Oryza sativa Os01g0501800 (Os01g0501800 protein)

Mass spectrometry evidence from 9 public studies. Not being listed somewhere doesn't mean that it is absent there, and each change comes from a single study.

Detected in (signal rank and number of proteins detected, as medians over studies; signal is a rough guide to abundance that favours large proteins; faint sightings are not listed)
* shoot	#5 of 4300 (1 study)
* shoot (Oryza sativa with Rhizoctonia solani)	#5 of 4300 (1 study)
* leaf	#12 of 6800 (6 studies, 4 to 93)
* leaf (Oryza sativa with Schizotetranychus oryzae)	#4 of 510 (1 study)
* seedling	#35 of 4200 (1 study)
* seed	#3600 of 6000 (1 study)

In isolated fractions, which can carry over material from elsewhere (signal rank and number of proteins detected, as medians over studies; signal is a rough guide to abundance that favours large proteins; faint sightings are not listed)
* chloroplasts, membranes	#8 of 440 (1 study)
* shoot, extracellular vesicles (Oryza sativa with Rhizoctonia solani)	#25 of 3300 (1 study)
* shoot, extracellular vesicles	#33 of 3900 (1 study)

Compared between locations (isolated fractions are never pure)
* seed vs leaf, in Oryza sativa: 47-fold lower (n=3)